Trypanosoma cruzi Coatomer subunit beta' (TCDM_07381)

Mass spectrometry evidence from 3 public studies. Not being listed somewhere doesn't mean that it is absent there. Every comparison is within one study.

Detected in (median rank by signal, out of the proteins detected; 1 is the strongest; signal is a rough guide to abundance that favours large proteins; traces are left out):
  cultured cells (Trypanosoma cruzi with Rattus norvegicus) — rank 74 of 3100 (1 study)
  cultured cells — rank 430 of 3200 (3 studies, 400 to 1100)
  cultured cells — rank 1200 of 1900 (1 study)

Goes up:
  Trypanosoma cruzi Sylvio X10 metacyclic trypomastigotes purified from culture vs Trypanosoma cruzi Sylvio X10 epimastigotes from axenic culture | metacyclic trypomastigotes vs epimastigotes | 1.5-fold (n=4)
  Trypanosoma cruzi Sylvio X10 amastigotes purified from infected H9-C2 cardiomyocyte cultures vs Trypanosoma cruzi Sylvio X10 epimastigotes from axenic culture | amastigotes vs epimastigotes | 3.2-fold (n=4)
  Trypanosoma cruzi Sylvio X10 cell culture-derived trypomastigotes from infected H9-C2 cardiomyocyte cultures vs Trypanosoma cruzi Sylvio X10 epimastigotes from axenic culture | cell-derived trypomastigotes vs epimastigotes | 2.8-fold (n=4)